**Chlorocebus sabaeus RRP1, Ribosomal RNA processing 1 [A0A0D9R6G1]**

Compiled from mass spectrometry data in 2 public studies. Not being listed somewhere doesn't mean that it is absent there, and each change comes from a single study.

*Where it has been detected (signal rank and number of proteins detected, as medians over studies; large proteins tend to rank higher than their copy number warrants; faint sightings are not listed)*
• COS-7 cells — #1300 of 7900 (1 study)
• Vero E6 cells (Chlorocebus sabaeus with Severe acute respiratory syndrome coronavirus 2) — #2600 of 4300 (1 study)
• Vero E6 cells — #2800 of 4000 (1 study)